# LOC100499810 40S ribosomal protein S25, Glycine max

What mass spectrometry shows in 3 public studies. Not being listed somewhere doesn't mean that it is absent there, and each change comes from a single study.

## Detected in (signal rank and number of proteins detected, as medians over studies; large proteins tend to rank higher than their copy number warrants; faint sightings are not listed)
- tempeh (microbial community with Glycine max) | rank 210 of 1100 (1 study)
- miso (microbial community with Glycine max) | rank 280 of 1200 (1 study)
- root | rank 640 of 5500 (1 study)
- radicle | rank 610 of 3100 (1 study)